Title: VITISV_003816, 60S acidic ribosomal protein P2B in Vitis vinifera

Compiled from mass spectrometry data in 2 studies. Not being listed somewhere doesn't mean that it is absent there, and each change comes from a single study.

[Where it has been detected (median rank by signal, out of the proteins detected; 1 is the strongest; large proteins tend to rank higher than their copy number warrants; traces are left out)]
leaf petiole  rank 91 of 3900 (1 study)
leaf petiole (Vitis vinifera with Grapevine red blotch virus)  rank 140 of 4000 (1 study)
berry skin  rank 280 of 1000 (1 study)
berry skin (Vitis vinifera with Vitis berlandieri with Vitis riparia)  rank 290 of 1000 (1 study)
berry skin (Vitis vinifera with Vitis labrusca)  rank 300 of 820 (1 study)
leaf  rank 620 of 2900 (1 study)
leaf (Vitis vinifera with Grapevine red blotch virus)  rank 730 of 3000 (1 study)
young leaf (Vitis vinifera with Grapevine red blotch virus)  rank 700 of 2400 (1 study)
young leaf  rank 880 of 2400 (1 study)